# Ubiquitin carboxyl-terminal hydrolase 32 (USP32), Homo sapiens

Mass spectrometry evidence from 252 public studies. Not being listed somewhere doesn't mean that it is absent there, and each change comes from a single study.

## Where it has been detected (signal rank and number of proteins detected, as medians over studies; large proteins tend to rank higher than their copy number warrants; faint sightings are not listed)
* MCF7 and T47D cells — #990 of 7400 (1 study)
* MCF-7 cells — #1700 of 5900 (23 studies, middle half 1400 to 2000)
* MCF7-TR cells — #1400 of 3100 (1 study)
* HFFF2 cells (Homo sapiens with Human betaherpesvirus 5) — #2100 of 6800 (1 study)
* Ewing sarcoma cells — #2300 of 7300 (1 study)
* D283 Med cells — #2700 of 9600 (1 study)
* trophectoderm-like cells — #2600 of 8600 (1 study)
* K029A cells — #2300 of 6600 (1 study)
* MNT-1 cells — #2200 of 5800 (2 studies, 1800 to 2500)
* iPSC-derived cortical neurons — #2200 of 4600 (1 study)
* 1321N1 cells — #3300 of 11000 (1 study)
* substantia nigra — #2300 of 5200 (1 study)
* testis — #2500 of 5700 (1 study)
* KBM-7 cells — #2900 of 7500 (1 study)
* hippocampus — #2400 of 5300 (1 study)
* foreskin fibroblasts — #2900 of 7200 (1 study)
* vertebra bone marrow — #2500 of 5400 (1 study)
* MRC-5 cells (Homo sapiens with Simian adenovirus Y25 with Severe acute respiratory syndrome coronavirus 2) — #2600 of 5900 (1 study)
* CA1 region of hippocampus — #2500 of 5300 (1 study)
* H4 cells — #2500 of 5100 (1 study)
* MRC-5 cells — #2700 of 5900 (1 study)
* SK-MEL-28 cells — #3700 of 11000 (1 study)
* Hs 578T cells — #2600 of 5500 (1 study)
* HFFF2 cells — #2900 of 6700 (1 study)
* soleus muscle — #2700 of 5800 (1 study)
* MelJuSo cells — #2600 of 5000 (2 studies, 1500 to 3600)
* HFFF-TERT fibroblasts (Homo sapiens with human cytomegalovirus) — #3100 of 7300 (1 study)
* Panc-1 cells — #3100 of 6900 (2 studies, 410 to 5700)
* iPSC-derived macrophages — #3600 of 9100 (1 study)
* MEL202 R625G-DEG cells — #3400 of 7900 (1 study)
* MM6 cells — #3000 of 5900 (1 study)
* A549 cells (Homo sapiens with Simian adenovirus Y25 with Severe acute respiratory syndrome coronavirus 2) — #3100 of 6400 (1 study)
* iPSC-derived retinal pigment epithelium — #3400 of 7600 (1 study)
* NALM-6 cells — #3600 of 8100 (1 study)
* T47D cells — #3100 of 5800 (2 studies, 2800 to 3300)
* BT-549 cells — #3100 of 5900 (2 studies, 3100 to 3200)
* iPSC-derived neurons — #3400 of 6900 (3 studies, 2800 to 4200)
* embryoid bodies — #3500 of 7200 (1 study)
* renal proximal tubular epithelial cells (Homo sapiens with BK polyomavirus) — #3600 of 7500 (1 study)
* entorhinal cortex — #2900 of 4800 (1 study)
* fibroblasts (Homo sapiens with human cytomegalovirus) — #3400 of 6600 (1 study)
* white matter — #3500 of 6900 (1 study)
* HFFF-TERT fibroblasts (Homo sapiens with Human betaherpesvirus 5) — #3600 of 7000 (2 studies, 2900 to 4200)
* KCNR cells — #4000 of 8700 (1 study)
* induced neurons — #3700 of 7600 (3 studies, 3600 to 4600)
* PSN1 cells — #4000 of 8900 (1 study)
* Mast97 cells — #4000 of 8700 (1 study)
* HL-60 cells — #3300 of 5900 (1 study)
* Mono-Mac-6 cells — #3300 of 6000 (1 study)
* prefrontal cortex — #4000 of 8500 (1 study)
* U2OS cells — #3600 of 7000 (10 studies, middle half 2300 to 4500)
* renal proximal tubular epithelial cells — #3800 of 7500 (1 study)
* MAST109 cells — #4100 of 8700 (1 study)
* NB1 cells — #4000 of 8300 (2 studies, 2500 to 5400)
* K562 cells — #3800 of 7300 (11 studies, middle half 3300 to 4400)
* U937 cells — #3400 of 5800 (2 studies, 2300 to 4500)
* pelvis bone marrow — #3300 of 5500 (1 study)
* HEK293 cells — #4100 of 8200 (8 studies, middle half 4000 to 4400)
* SaOS-2 cells — #3800 of 7000 (1 study)
* Hep3B2.1-7 cells — #3700 of 6600 (1 study)
* HFFF-TERT fibroblasts — #3800 of 7000 (1 study)
* RKO cells — #3900 of 7300 (3 studies, 2900 to 4300)
* mammary epithelial and breast cancer cell lines — #3000 of 4300 (1 study)
* fibroblasts (Homo sapiens with Murine respirovirus) — #3900 of 7300 (1 study)
* glioma stem cells — #4200 of 8500 (2 studies, 3400 to 5100)
* SKOV3-IP1 cells — #3600 of 6300 (1 study)
* THP-1 cells — #3600 of 6100 (3 studies, 1200 to 4200)
* perirhinal cortex — #3300 of 4900 (1 study)
* MDA-MB-231 cells — #4000 of 7300 (8 studies, middle half 3200 to 5100)
* BT-474 cells — #3600 of 6100 (3 studies, 2700 to 5500)
* HFFF-TERT fibroblasts (Homo sapiens with Vaccinia virus) — #4000 of 7200 (1 study)
* brain — #3700 of 6300 (1 study)
* kidney tubular epithelial cells — #4500 of 9200 (1 study)
* melanoma cells — #4100 of 7400 (1 study)
* induced pluripotent stem cells — #4200 of 7800 (12 studies, middle half 3200 to 4800)
* neutrophils — #3400 of 5000 (1 study)
* cortical organoids — #3700 of 6100 (1 study)
* THP-1 macrophages (Homo sapiens with Vaccinia virus) — #4000 of 7200 (1 study)
* THP-1 macrophages — #4000 of 7100 (1 study)
* head and neck squamous cell carcinoma tumor — #4600 of 9200 (1 study)
* hippocampal graft (Homo sapiens with Mus musculus) — #4200 of 7600 (1 study)
* HT-1080 cells — #4400 of 8500 (2 studies, 4200 to 4600)
* Huh7 cells — #4900 of 10000 (2 studies, 4700 to 5100)
* 1BR3-hTERT cells — #4100 of 7400 (1 study)
* SNU-423 cells — #3900 of 6600 (1 study)
* A549 cells (Homo sapiens with Influenza A virus) — #4600 of 8800 (2 studies, 3900 to 5200)
* bone marrow mesenchymal stem cells — #4100 of 7100 (1 study)
* HMC3 cells — #4400 of 8200 (1 study)
* PC-3 cells — #4400 of 8300 (2 studies, 4200 to 4700)
* SUM159PT cells — #3900 of 6400 (1 study)
* T-ALL cells — #4300 of 7500 (1 study)
* ARPE-19 cells — #4500 of 8300 (1 study)
* HCT116 cells — #4500 of 8100 (8 studies, middle half 4000 to 4800)
* LM2 cells — #4300 of 7400 (1 study)
* SET-2 cells — #3800 of 5900 (1 study)
* brain endothelial cells — #4600 of 8500 (1 study)
* aortic smooth muscle cells — #3600 of 5300 (1 study)
* kidney endothelial cells — #4600 of 8500 (1 study)
* embryonic stem cells — #4300 of 7200 (3 studies, 3100 to 4800)
* ML-2 cells — #3900 of 5800 (1 study)
* iPSC-derived neuronal cells — #4400 of 7600 (1 study)
* OVCAR-8 cells — #4000 of 6000 (1 study)
* Flp-In T-REx 293 cells — #4700 of 8300 (1 study)
* Jurkat cells — #4600 of 8100 (4 studies, 2500 to 5700)
* mesenchymal stem cells — #4100 of 6300 (1 study)
* liver endothelial cells — #4700 of 8400 (1 study)
* KG-1 cells — #4000 of 6000 (1 study)
* SH-SY5Y cells — #4800 of 8700 (5 studies, 4600 to 5800)
* urothelial cells — #4500 of 7500 (1 study)
* KM12L4a cells — #3900 of 5600 (1 study)
* cervical squamous cell carcinoma cells — #4100 of 6300 (1 study)
* BLM cells — #4600 of 7700 (1 study)
* BT-20 cells — #4700 of 8100 (1 study)
* A375 cells — #4700 of 8000 (5 studies, 1900 to 5600)
* cholangiocytes — #4500 of 7500 (1 study)
* MEG-01 cells — #4500 of 7300 (2 studies, 4300 to 4700)
* urothelial cells (Homo sapiens with BK polyomavirus) — #4500 of 7500 (1 study)
* lung endothelial cells — #4800 of 8500 (1 study)
* UT-7 cells — #4000 of 5900 (1 study)
* lymphoma cell lines — #5000 of 9100 (1 study)
* U-87 MG cells — #4700 of 7900 (2 studies, 4600 to 4800)
* WM239A cells — #4500 of 7200 (1 study)
* GAMG cells — #4400 of 7000 (2 studies, 4400 to 4500)
* SNU-C5 cells (Homo sapiens with Escherichia coli) — #5100 of 9100 (1 study)
* osteoblasts — #4500 of 7100 (1 study)
* SW480 cells — #4500 of 7200 (4 studies, 3300 to 5500)
* T24 cells — #4700 of 7700 (2 studies, 3300 to 6000)
* aortic endothelial cells — #4900 of 8600 (1 study)
* A549-hACE2 cells (Homo sapiens with Severe acute respiratory syndrome coronavirus 2) — #4400 of 6700 (1 study)
* HCCLM3 cells — #4100 of 5800 (1 study)
* LPS141 cells — #4900 of 8200 (1 study)
* LS180 cells — #5600 of 11000 (1 study)
* HAP1 cells — #4600 of 7400 (4 studies, 4100 to 5400)
* HT-29 cells — #4900 of 8300 (2 studies, 3800 to 6000)
* RCC4 cells — #4300 of 6300 (1 study)
* A549 cells — #4700 of 7700 (10 studies, middle half 4200 to 4900)
* blood outgrowth endothelial cells — #4900 of 8300 (1 study)
* fibroblasts — #4700 of 7500 (2 studies, 4100 to 5200)
* SNU-C5 cells — #4800 of 8000 (1 study)
* A549-hACE2 cells — #4400 of 6700 (1 study)
* cardiac endothelial cells — #5000 of 8400 (1 study)
* iPSC-derived cardiomyocytes — #5700 of 11000 (1 study)
* HepG2 cells — #4900 of 8200 (5 studies, 3600 to 6100)
* OV81.2 cells — #4600 of 7200 (1 study)
* A549-ACE2 cells (Homo sapiens with Severe acute respiratory syndrome coronavirus 2) — #4300 of 6300 (1 study)
* MIA PaCa-2 cells — #4800 of 7800 (2 studies, 4800 to 4900)
* hTERT RPE-1 cells — #4800 of 7800 (2 studies, 4000 to 5700)
* H460 cells — #4500 of 6500 (1 study)
* AML cells — #4500 of 6600 (1 study)
* iPSC-derived neural cells — #5000 of 8300 (1 study)
* placenta barrier model — #4700 of 7200 (1 study)
* HEK293T cells — #4900 of 7800 (9 studies, middle half 3400 to 5200)
* SK-MEL-2 cells — #5000 of 8000 (1 study)
* GSC456 glioblastoma stem cells — #4700 of 7000 (1 study)
* hESC-derived organoids — #4700 of 7200 (1 study)
* osteosarcoma cells — #4700 of 7100 (1 study)
* LP-1 cells — #5100 of 8100 (1 study)
* HUVEC — #5300 of 8900 (2 studies, 5000 to 5700)
* giant cell tumor of bone cells — #4800 of 7000 (1 study)
* OPM-2 cells — #5100 of 8100 (1 study)
* OV231 cells — #4800 of 7200 (1 study)
* TT cells — #5200 of 8100 (1 study)
* MCF10A cells — #5300 of 8400 (2 studies, 4000 to 6500)
* retinal pigment epithelium — #4900 of 7100 (1 study)
* IMR-90 cells — #5000 of 7500 (1 study)
* JJN-3 cells — #5300 of 8400 (1 study)
* A431 cells — #5200 of 7900 (1 study)
* MDA-MB-468 cells — #6100 of 11000 (1 study)
* LS1034 cells — #5200 of 7900 (1 study)
* MD55A3 cells — #5200 of 7700 (1 study)
* cerebral organoids — #5300 of 7800 (1 study)
* BE(2)-C cells — #5200 of 7400 (1 study)
* SW1463 cells — #5700 of 8600 (1 study)
* SK-MEL-147 cells — #5600 of 8000 (1 study)
* COR-L24 cells — #5700 of 8500 (1 study)
* T-REx-293 cells — #5900 of 8900 (1 study)
* HaCaT cells — #6000 of 9000 (2 studies, 5800 to 6300)
* lung — #6600 of 9800 (2 studies, 5900 to 7300)
* Merkel cell carcinoma xenograft tumor (Homo sapiens with Mus musculus) — #7300 of 11000 (1 study)

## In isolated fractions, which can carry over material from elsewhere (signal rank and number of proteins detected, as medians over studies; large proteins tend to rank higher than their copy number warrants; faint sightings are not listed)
* angular gyrus, sarkosyl-insoluble fraction — #2100 of 7500 (1 study)

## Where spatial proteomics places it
* cytosol, including cytoskeleton (UniProt gives Golgi) — HCC827 cells, MCF7 cells, NCI-H322 cells

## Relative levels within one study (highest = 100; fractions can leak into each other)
* MCF7 cells 100, LCC2 cells 69, HCC70 cells 28, HCC1954 cells 27, down to SK-BR-3 cells 19
* MCF7 cells 100, HCC38 cells 37, HCC1419 cells 31, MDA-MB-157 cells 29, down to SUM149PT cells 19
* induced pluripotent stem cells 100, RKO cells 74, HT-29 cells 49
* MM6 cells 100, Mono-Mac-6 cells 75, THP-1 cells 63, ML-2 cells 53, down to SD-1 cells 8
* SK-MEL-3 cells 100, SH-4 cells 60, G-361 cells 51, SK-MEL-1 cells 45, down to RPMI-7951 cells 22
* U2OS cells 100, HCT116 cells 53, RPE1 cells 52, HEK293T cells 37
* MCF7 cells 100, BLM cells 26, LPS141 cells 25, SK-MEL-2 cells 23, down to Jurkat cells 10
* MCF7 cells 100, U2OS cells 23, K562 cells 17, Jurkat cells 11, down to LNCaP cells 2

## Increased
* EBV infection (2 days) vs uninfected [primary B cells isolated from human peripheral blood and cultured]: 1.5× (n=3)
* EBV infection (4 days) vs uninfected [primary B cells isolated from human peripheral blood and cultured]: 1.6× (n=3)
* EBV infection (7 days) vs uninfected [primary B cells isolated from human peripheral blood and cultured]: 1.6× (n=3)
* EBV infection (14 days) vs uninfected [primary B cells isolated from human peripheral blood and cultured]: 1.6× (n=3)
* EBV infection (28 days) vs uninfected [primary B cells isolated from human peripheral blood and cultured]: 1.7× (n=3)
* 14 days on 3D PDMS scaffolds vs day 0 [CD34-positive hematopoietic stem cells from mobilized peripheral blood of healthy donors, expanded in vitro]: 1.9× (n=4)
* Ngn2-induced neurons (18 days) vs hiPSCs [human hiPSC-derived Ngn2-induced neurons vs human hiPSCs]: 4.7× (n=2)
* iPSC 201B7 vs parental dermal fibroblasts [human induced pluripotent stem cells 201B7 vs human dermal fibroblasts HDF1388 in culture]: 1.8× (n=3)
* day 21 of neuronal differentiation vs undifferentiated iPSCs [human KOLF2.1J iPSCs differentiated into neurons in culture]: 1.6× (n=5)
* day 28 of neuronal differentiation vs undifferentiated iPSCs [human KOLF2.1J iPSCs differentiated into neurons in culture]: 1.8× (n=5)
* FGF2 (24 h) vs control [human MCF-7 breast cancer cells]: 1.9× (n=3)
* FGF4 (24 h) vs control [human MCF-7 breast cancer cells]: 1.8× (n=3)
* day 18 vs day 0 of neuronal induction, 2D culture [human ReNcell neural stem cells differentiated into neurons]: 1.4× (n=2)
* day 18 vs day 0 of neuronal induction, 3D culture [human ReNcell neural stem cells differentiated into neurons]: 1.4× (n=2)
* retinoic acid then retinoic acid plus TPA in 10% FBS for 6 days vs undifferentiated [human SH-SY5Y neuroblastoma cells]: 1.6× (n=3)
* CPSF6 knockdown vs non-silencing control, both at 37 °C [human U-2 OS osteosarcoma cells]: 2.5× (n=4)
* CPSF6 knockdown vs non-silencing control, both at 32 °C [human U-2 OS osteosarcoma cells]: 2.3× (n=4)
* CPSF6 knockdown vs non-silencing control, both at 39 °C [human U-2 OS osteosarcoma cells]: 3× (n=4)
* 1 nM R1881 for 28 h vs DMSO [human VCaP prostate cancer cells after 2 days in hormone-deprived medium]: 2× (n=3)

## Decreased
* 22Rv1 prostate cancer cells vs benign RWPE-1 cells, both in MEM [human 22Rv1 prostate cancer cells vs human RWPE-1 benign prostate epithelial cells]: quantified only in RWPE-1 MEM (n=3)
* NS1 G184R vs NS1 G184 virus (F103/M106 background) [human A549 cells]: 1.7× (n=6)
* doxycycline-induced EWSR1-ERG knockdown vs untreated [human CHLA-25 Ewing sarcoma cells with doxycycline-inducible EWSR1-ERG shRNA]: 2.1× (n=3)
* cortical organoids (IDMA medium) vs undifferentiated iPSCs [10-week cortical organoids differentiated from human induced pluripotent stem cells vs human induced pluripotent stem cells (UCLiOO017-A-1 line)]: 1.7× (n=3)
* conversion into adipocyte-like cells vs non-converted fibroblasts [normal human dermal fibroblasts cultured in vitro]: 4.5× (n=6)
* embryoid bodies vs iPSCs [embryoid bodies differentiated from human hi12 iPSCs vs human hi12 induced pluripotent stem cells]: 1.6× (n=3)
* embryoid body differentiation vs undifferentiated stem cells [embryoid bodies differentiated from human H9 embryonic stem cells vs human H9 embryonic stem cells]: 1.4× (n=3)
* embryoid body differentiation vs undifferentiated stem cells [embryoid bodies differentiated from human HS980 embryonic stem cells vs human HS980 embryonic stem cells]: 1.5× (n=3)
* cerebral amyloid angiopathy vs non-demented controls (Braak 0-3) [frontal cortex tissue homogenates from human donors]: 2× (n=5)
* Torin2 (24 h) vs DMSO [human HMC3 microglial cells]: 1.6× (n=3)
* induced hepatocytes vs iPSCs, both control [induced hepatocytes differentiated from human iPSCs in culture vs human induced pluripotent stem cells]: 2.7× (n=5)
* day 2 vs day 0 of neuronal differentiation [H9 human embryonic stem cells differentiating into induced neurons by NGN2 induction]: 1.4× (n=2)
* day 4 vs day 0 of neuronal differentiation [H9 human embryonic stem cells differentiating into induced neurons by NGN2 induction]: 2.1× (n=2)
* day 6 vs day 0 of neuronal differentiation [H9 human embryonic stem cells differentiating into induced neurons by NGN2 induction]: 2.1× (n=2)
* day 8 vs day 0 of neuronal differentiation [H9 human embryonic stem cells differentiating into induced neurons by NGN2 induction]: 2.2× (n=2); this study has 2 more such comparisons
* iPSC-derived endothelial cells (day 21) vs undifferentiated iPSCs [human iPSC-derived endothelial cells vs human induced pluripotent stem cells]: 2.2× (n=3)
* day 3 of neuronal differentiation vs undifferentiated iPSCs [human KOLF2.1J iPSCs differentiated into neurons in culture]: 2.2× (n=5)
* day 11 of differentiation vs day 0 iPSCs [human Ff-I01 iPSCs differentiated into hepatocyte-like cells in 2D culture]: 1.8× (n=3)
* chronic BRAF-inhibitor resistant vs parental, both DMSO-treated [human K029A melanoma cells]: 1.9× (n=3)
* compound T (48 h) vs DMSO [human LNCaP cells]: 1.7× (n=3)
* tamoxifen-resistant (TAMR) vs parental, both serum-starved and unstimulated [human MCF7 breast cancer cells]: 1.5× (n=3)
* crenolanib plus HPI-1 combination vs DMSO control [human MOLM-14 acute myeloid leukemia cells]: 1.3× (n=3)
* 500 nM brequinar (7 days) vs DMSO [human PaTu-8902 pancreatic cancer cells]: 1.3× (n=3)
* 5 uM brequinar (24 h) vs DMSO [human PaTu-8988T pancreatic cancer cells]: 1.5× (n=3)
* 2% DMSO vs N2B27 medium without DMSO [human naive pluripotent stem cells differentiated in 2D culture toward trophectoderm]: 2×

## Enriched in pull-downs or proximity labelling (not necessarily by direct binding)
* FLAG-SPSB1 pull-down vs empty vector pull-down [anti-FLAG pull-downs from human 293FT cells]: quantified only in SPSB1 bait (n=4)
* HA-Ub-PA probe pull-down vs no-probe control [anti-HA pull-downs of lysate from human BT549 breast cancer cells]: 5.4× (n=2)
* HA-Ub-PA probe pull-down vs no-probe control [anti-HA pull-downs from human SH-SY5Y neuroblastoma cell lysates]: 16× (n=2)
* HA-Ub-PA probe pull-down vs no-probe control [anti-HA pull-downs from human SH-SY5Y neuroblastoma cell lysates]: quantified only in probe, DMSO (n=2)

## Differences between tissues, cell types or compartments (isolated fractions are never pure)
* late vs early endosomes, infected without amphotericin B [Homo sapiens A549 cells]: 2.1× higher (n=3)
* HT-29 cells vs iPSCs [Homo sapiens]: 2× lower (n=3)
* RKO cells vs iPSCs [Homo sapiens]: 1.3× lower (n=3)

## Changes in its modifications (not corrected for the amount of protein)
* S1349 phosphorylation (Q8NFA0): vvDD-IL2 vaccinia virus infection vs mock [human PANC-1 pancreatic carcinoma cells]: 1.4× lower (n=4)
* S1350 phosphorylation (Q8NFA0): 10% serum (10 min) vs untreated [human cardiac myocytes (HCM) in culture]: 19× higher (n=4)
* S1350 phosphorylation (Q8NFA0): 8 days vs 0 min of differentiation [human pluripotent stem cells differentiating into cerebral organoids]: 1.6× lower (n=4)
* S1361 phosphorylation (Q8NFA0): 10% serum (10 min) vs untreated [human BT-474 cells]: 1.9× lower (n=4)
* S1361 phosphorylation (Q8NFA0): 10% serum (10 min) vs untreated [human DLD-1 cells]: 6.1× lower (n=4)
* S1361 phosphorylation (Q8NFA0): 10% serum (10 min) vs untreated [human MIA PaCa-2 cells]: 3.1× higher (n=4)
* S1361 phosphorylation (Q8NFA0): 10% serum (10 min) vs untreated [human ML-1 cells]: 62× lower (n=4)
* S1361 phosphorylation (Q8NFA0): hypoxia and glucose deprivation vs normoxia and glucose-replete [human T24 bladder cancer cells]: 3.1× lower (n=3)
* S1371 phosphorylation (Q8NFA0): 10% serum (10 min) vs untreated [human DLD-1 cells]: 3.9× lower (n=4)
* S1371 phosphorylation (Q8NFA0): hypoxia and glucose deprivation vs normoxia and glucose-replete [human T24 bladder cancer cells]: 3.1× lower (n=3)
* S1372 phosphorylation (Q8NFA0): 10% serum (10 min) vs untreated [human cardiac myocytes (HCM) in culture]: 21× lower (n=4)
* S1372 phosphorylation (Q8NFA0): 10% serum (10 min) vs untreated [human DLD-1 cells]: 9.4× lower (n=4)
* S1372 phosphorylation (Q8NFA0): 10% serum (10 min) vs untreated [human HaCaT cells]: 2.5× lower (n=4)
* S1372 phosphorylation (Q8NFA0): 10% serum (10 min) vs untreated [human HepG2 cells]: 2× lower (n=4)
* S1372 phosphorylation (Q8NFA0): 10% serum (10 min) vs untreated [human MIA PaCa-2 cells]: 5.6× lower (n=4)
* S1372 phosphorylation (Q8NFA0): 10% serum (10 min) vs untreated [human ML-1 cells]: 4.6× lower (n=4)
* S1372 phosphorylation (Q8NFA0): okadaic acid vs untreated [human retinal pigment epithelial cells]: 1.5× lower (n=3)
* S1372 phosphorylation (Q8NFA0): 4 days vs 0 min of differentiation [human pluripotent stem cells differentiating into cerebral organoids]: 1.7× lower (n=4)
* S1372 phosphorylation (Q8NFA0): 8 days vs 0 min of differentiation [human pluripotent stem cells differentiating into cerebral organoids]: 1.6× lower (n=4)
* S1376 phosphorylation (Q8NFA0): 10% serum (10 min) vs untreated [human BT-474 cells]: 140× lower (n=4)
* S1376 phosphorylation (Q8NFA0): 10% serum (10 min) vs untreated [human DLD-1 cells]: 22× lower (n=4)
* S1386 phosphorylation (Q8NFA0): 4 days vs 0 min of differentiation [human pluripotent stem cells differentiating into cerebral organoids]: 2× lower (n=4)
* S1386 phosphorylation (Q8NFA0): 8 days vs 0 min of differentiation [human pluripotent stem cells differentiating into cerebral organoids]: 1.7× lower (n=4)
* S1393 phosphorylation (Q8NFA0): DYRK1A(WT)-SFB overexpression vs parental [human RPE-1 retinal pigment epithelial cells]: 1.3× higher (n=4)
* S1393 phosphorylation (Q8NFA0): kinase-dead DYRK1A(K188R)-SFB vs wild-type DYRK1A-SFB overexpression [human RPE-1 retinal pigment epithelial cells]: 1.4× lower (n=4)
* S1394 phosphorylation (Q8NFA0): cisplatin for 24 h vs untreated, V5-CT45 cells [human OVCAR5 ovarian cancer cells]: quantified only in CT45 cisplatin 24h (n=4)
* S1394 phosphorylation (Q8NFA0): 4 days vs 0 min of differentiation [human pluripotent stem cells differentiating into cerebral organoids]: 1.4× lower (n=4)
* S1394 phosphorylation (Q8NFA0): 8 days vs 0 min of differentiation [human pluripotent stem cells differentiating into cerebral organoids]: 1.5× lower (n=4)
* S1416 phosphorylation (Q8NFA0): vvDD-IL2 vaccinia virus infection vs mock [human PANC-1 pancreatic carcinoma cells]: 1.8× lower (n=4)
* S1423 phosphorylation (Q8NFA0): VEGFA (5 min) vs untreated [human coronary artery endothelial cells in culture]: 2.1× lower (n=4)
* S1588 phosphorylation (Q8NFA0): 8 days vs 0 min of differentiation [human pluripotent stem cells differentiating into cerebral organoids]: 1.5× lower (n=4)
* T1326 phosphorylation (Q8NFA0): Salmonella infection (30 min) vs uninfected [human HCT116 cells]: 2× higher (n=3)
* T1326 phosphorylation (Q8NFA0): Salmonella infection (2 h) vs uninfected [human HCT116 cells]: 1.9× higher (n=3)